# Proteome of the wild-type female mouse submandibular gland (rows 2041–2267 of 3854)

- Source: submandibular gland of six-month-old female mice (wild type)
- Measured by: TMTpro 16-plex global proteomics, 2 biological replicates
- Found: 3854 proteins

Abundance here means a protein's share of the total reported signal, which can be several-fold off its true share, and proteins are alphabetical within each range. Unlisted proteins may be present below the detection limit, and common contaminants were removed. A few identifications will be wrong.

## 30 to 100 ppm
- Aacs – Acetoacetyl-CoA synthetase
- Aak1 – AP2-associated protein kinase 1
- Abracl – Costars family protein ABRACL
- Acot11 – Acyl-coenzyme A thioesterase 11
- Acot7 – Cytosolic acyl coenzyme A thioester hydrolase
- Acp3 – Prostatic acid phosphatase
- Acsf3 – Malonate--CoA ligase ACSF3, mitochondrial
- Actl6a – Actin-like protein 6A
- Adi1 – Acireductone dioxygenase
- Adprs – ADP-ribosylhydrolase ARH3
- Afm – Afamin
- Agfg1 – Arf-GAP domain and FG repeat-containing protein 1
- Aif1 – Allograft inflammatory factor 1
- Aldh3a1 – Aldehyde dehydrogenase, dimeric NADP-preferring
- Aldoc – Fructose-bisphosphate aldolase C
- Ank2 – Ankyrin-2
- Ap1m1 – AP-1 complex subunit mu-1
- Aprt – Adenine phosphoribosyltransferase
- Arfrp1 – ADP-ribosylation factor-related protein 1
- Arhgef1 – Rho guanine nucleotide exchange factor 1
- Armc10 – Armadillo repeat-containing protein 10
- Arpin – Arpin
- Atp1b3 – Sodium/potassium-transporting ATPase subunit beta-3
- Atp6v1f – V-type proton ATPase subunit F
- B2m – Beta-2-microglobulin
- Bag6 – Large proline-rich protein BAG6
- Baiap2l1 – BAR/IMD domain-containing adapter protein 2-like 1
- Basp1 – Brain acid soluble protein 1
- Bet1l – BET1-like protein
- Cadm4 – Cell adhesion molecule 4
- Ccdc22 – Coiled-coil domain-containing protein 22
- Ccdc25 – Coiled-coil domain-containing protein 25
- Cd151 – CD151 antigen
- Cd74 – H-2 class II histocompatibility antigen gamma chain
- Ceacam1 – Cell adhesion molecule CEACAM1
- Chmp2a – Charged multivesicular body protein 2a
- Chp1 – Calcineurin B homologous protein 1
- Clpx – ATP-dependent clpX-like chaperone, mitochondrial
- Cmc2 – COX assembly mitochondrial protein 2 homolog
- Cog8 – Conserved oligomeric Golgi complex subunit 8
- Colgalt1 – Procollagen galactosyltransferase 1
- Cops5 – COP9 signalosome complex subunit 5
- Cops7a – COP9 signalosome complex subunit 7a
- Coq8a – Atypical kinase COQ8A, mitochondrial
- Coro7 – Coronin-7
- Cr1l – Complement component receptor 1-like protein
- Crkl – Crk-like protein
- Crot – Peroxisomal carnitine O-octanoyltransferase
- Csnk2b – Casein kinase II subunit beta
- Ctbp2 – C-terminal-binding protein 2
- Ctsa – Lysosomal protective protein
- Ctsc – Dipeptidyl peptidase 1
- Ctsz – Cathepsin Z
- Cul5 – Cullin-5
- Cyp2b10 – Cytochrome P450 2B10
- Ddx39a – ATP-dependent RNA helicase DDX39A
- Dhrs11 – Dehydrogenase/reductase SDR family member 11
- Dhrs7b – Dehydrogenase/reductase SDR family member 7B
- Dkc1 – H/ACA ribonucleoprotein complex subunit DKC1
- Dnajb6 – DnaJ homolog subfamily B member 6
- Dnajc25 – DnaJ homolog subfamily C member 25
- Dock1 – Dedicator of cytokinesis protein 1
- Dpp7 – Dipeptidyl peptidase 2
- Dym – Dymeclin
- Edc4 – Enhancer of mRNA-decapping protein 4
- Eef2k – Eukaryotic elongation factor 2 kinase
- Efhd2 – EF-hand domain-containing protein D2
- Egfr – Epidermal growth factor receptor
- Eif1 – Eukaryotic translation initiation factor 1
- Emc4 – ER membrane protein complex subunit 4
- Emc7 – Endoplasmic reticulum membrane protein complex subunit 7
- Emd – Emerin
- Eno3 – Beta-enolase
- Entpd2 – Ectonucleoside triphosphate diphosphohydrolase 2
- Eps15 – Epidermal growth factor receptor substrate 15
- Esrp1 – Epithelial splicing regulatory protein 1
- Fam107b – Protein FAM107B
- Fam162a – Protein FAM162A
- Fam98a – Protein FAM98A
- Fcsk – L-fucose kinase
- Fetub – Fetuin-B
- Fmo1 – Flavin-containing monooxygenase 1
- Gcc1 – GRIP and coiled-coil domain-containing protein 1
- Gclc – Glutamate--cysteine ligase catalytic subunit
- Gfer – FAD-linked sulfhydryl oxidase ALR
- Glb1 – Beta-galactosidase
- Glyr1 – Cytokine-like nuclear factor N-PAC
- Gnpda2 – Glucosamine-6-phosphate deaminase 2
- Gtpbp1 – GTP-binding protein 1
- Gyg1 – Glycogenin-1
- H2bu2 – H2B.U histone 2
- Hdac2 – Histone deacetylase 2
- Hmbs – Porphobilinogen deaminase
- Hrg – Histidine-rich glycoprotein
- Hsbp1 – Heat shock factor-binding protein 1
- Hspb8 – Heat shock protein beta-8
- Isoc2b – Isochorismatase domain-containing protein 2B
- Itgav – Integrin alpha-V
- Itpr2 – Inositol 1,4,5-trisphosphate-gated calcium channel ITPR2
- Klc4 – Kinesin light chain 4
- L2hgdh – L-2-hydroxyglutarate dehydrogenase, mitochondrial
- Lama3 – Laminin subunit alpha-3
- Lars2 – Probable leucine--tRNA ligase, mitochondrial
- Lgmn – Legumain
- Lmod1 – Leiomodin-1
- Lrrc57 – Leucine-rich repeat-containing protein 57
- Lsm3 – U6 snRNA-associated Sm-like protein LSm3
- Lsm6 – U6 snRNA-associated Sm-like protein LSm6
- Lsm8 – U6 snRNA-associated Sm-like protein LSm8
- Luc7l3 – Luc7-like protein 3
- Map2 – Microtubule-associated protein 2
- Mcpt4 – Mast cell protease 4
- Mesd – LRP chaperone MESD
- Mgll – Monoglyceride lipase
- Mmaa – Methylmalonic aciduria type A homolog, mitochondrial
- Mpp1 – 55 kDa erythrocyte membrane protein
- Mprip – Myosin phosphatase Rho-interacting protein
- Mtor – Serine/threonine-protein kinase mTOR
- Mtpn – Myotrophin
- Mtrex – Exosome RNA helicase MTR4
- Myef2 – Myelin expression factor 2
- Myo1e – Unconventional myosin-Ie
- Nae1 – NEDD8-activating enzyme E1 regulatory subunit
- Nagk – N-acetyl-D-glucosamine kinase
- Ncstn – Nicastrin
- Ndufa11 – NADH dehydrogenase [ubiquinone] 1 alpha subcomplex subunit 11
- Ndufaf2 – NADH dehydrogenase [ubiquinone] 1 alpha subcomplex assembly factor 2
- Ndufb2 – NADH dehydrogenase [ubiquinone] 1 beta subcomplex subunit 2, mitochondrial
- Nfic – Nuclear factor 1 C-type
- Ngly1 – Peptide-N(4)-(N-acetyl-beta-glucosaminyl)asparagine amidase
- Npepl1 – Probable aminopeptidase NPEPL1
- Nrdc – Nardilysin
- Nudt2 – Bis(5'-nucleosyl)-tetraphosphatase [asymmetrical]
- Nudt4 – Diphosphoinositol polyphosphate phosphohydrolase 2
- Nup210 – Nuclear pore membrane glycoprotein 210
- Pabpn1 – Polyadenylate-binding protein 2
- Pbdc1 – Protein PBDC1
- Pdk3 – [Pyruvate dehydrogenase (acetyl-transferring)] kinase isozyme 3, mitochondrial
- Pdp1 – [Pyruvate dehydrogenase [acetyl-transferring]]-phosphatase 1, mitochondrial
- Pecr – Peroxisomal trans-2-enoyl-CoA reductase
- Pi4ka – Phosphatidylinositol 4-kinase alpha
- Pik3ap1 – Phosphoinositide 3-kinase adapter protein 1
- Pin4 – Peptidyl-prolyl cis-trans isomerase NIMA-interacting 4
- Plbd2 – Putative phospholipase B-like 2
- Plcg2 – 1-phosphatidylinositol 4,5-bisphosphate phosphodiesterase gamma-2
- Pld4 – 5'-3' exonuclease PLD4
- Pnkp – Bifunctional polynucleotide phosphatase/kinase
- Podxl – Podocalyxin
- Poldip2 – Polymerase delta-interacting protein 2
- Pon2 – Serum paraoxonase/arylesterase 2
- Ppm1a – Protein phosphatase 1A
- Ppp1r12b – Protein phosphatase 1 regulatory subunit 12B
- Ppp6c – Serine/threonine-protein phosphatase 6 catalytic subunit
- Prorsd1 – Prolyl-tRNA synthetase associated domain-containing protein 1
- Prxl2b – Prostamide/prostaglandin F synthase
- Ptpn11 – Tyrosine-protein phosphatase non-receptor type 11
- Q6PIU9 – Uncharacterized protein FLJ45252 homolog
- Q8VE95 – UPF0598 protein C8orf82 homolog
- Qtrt1 – Queuine tRNA-ribosyltransferase catalytic subunit 1
- Rabl3 – Rab-like protein 3
- Rac2 – Ras-related C3 botulinum toxin substrate 2
- Rad21 – Double-strand-break repair protein rad21 homolog
- Rap1a – Ras-related protein Rap-1A
- Rap1gds1 – Rap1 GTPase-GDP dissociation stimulator 1
- Rbx1 – E3 ubiquitin-protein ligase RBX1
- Rhoc – Rho-related GTP-binding protein RhoC
- Rint1 – RAD50-interacting protein 1
- Rmdn3 – Regulator of microtubule dynamics protein 3
- Rnaset2a – Ribonuclease T2-A
- Rpe – Ribulose-phosphate 3-epimerase
- Rps6ka3 – Ribosomal protein S6 kinase alpha-3
- Rtn4 – Reticulon-4
- Scrn2 – Secernin-2
- Selenos – Selenoprotein S
- Serpinf2 – Alpha-2-antiplasmin
- Sf3b6 – Splicing factor 3B subunit 6
- Sh3gl1 – Endophilin-A2
- Slain2 – SLAIN motif-containing protein 2
- Slc25a10 – Mitochondrial dicarboxylate carrier
- Slc7a5 – Large neutral amino acids transporter small subunit 1
- Slmap – Sarcolemmal membrane-associated protein
- Smarca4 – SWI/SNF-related matrix-associated actin-dependent regulator of chromatin subfamily A member 4
- Snrnp40 – U5 small nuclear ribonucleoprotein 40 kDa protein
- Snrpa – U1 small nuclear ribonucleoprotein A
- Snw1 – SNW domain-containing protein 1
- Spart – Spartin
- Srp19 – Signal recognition particle 19 kDa protein
- Ssbp1 – Single-stranded DNA-binding protein, mitochondrial
- Stat3 – Signal transducer and activator of transcription 3
- Stx16 – Syntaxin-16
- Stx18 – Syntaxin-18
- Sumo1 – Small ubiquitin-related modifier 1
- Sytl1 – Synaptotagmin-like protein 1
- Tap1 – Antigen peptide transporter 1
- Tbcd – Tubulin-specific chaperone D
- Tbl2 – Transducin beta-like protein 2
- Tfam – Transcription factor A, mitochondrial
- Tfrc – Transferrin receptor protein 1
- Th – Tyrosine 3-monooxygenase
- Thbs1 – Thrombospondin-1
- Thnsl2 – Threonine synthase-like 2
- Tmem33 – Transmembrane protein 33
- Tom1l2 – TOM1-like protein 2
- Tpd52l1 – Tumor protein D53
- Tpk1 – Thiamine pyrophosphokinase 1
- Tsc22d1 – TSC22 domain family protein 1
- Tsfm – Elongation factor Ts, mitochondrial
- Tsg101 – Tumor susceptibility gene 101 protein
- Tspan13 – Tetraspanin-13
- Tuba1c – Tubulin alpha-1C chain
- Txlna – Alpha-taxilin
- Txnrd2 – Thioredoxin reductase 2, mitochondrial
- Ube2i – SUMO-conjugating enzyme UBC9
- Ube2k – Ubiquitin-conjugating enzyme E2 K
- Ube2z – Ubiquitin-conjugating enzyme E2 Z
- Ube3a – Ubiquitin-protein ligase E3A
- Ubqln1 – Ubiquilin-1
- Unc45a – Protein unc-45 homolog A
- Usp15 – Ubiquitin carboxyl-terminal hydrolase 15
- Vasp – Vasodilator-stimulated phosphoprotein
- Vps36 – Vacuolar protein-sorting-associated protein 36
- Vps51 – Vacuolar protein sorting-associated protein 51 homolog
- Vtn – Vitronectin
- Yipf3 – Protein YIPF3
- Znf330 – Zinc finger protein 330
- Zranb2 – Zinc finger Ran-binding domain-containing protein 2
- Zyx – Zyxin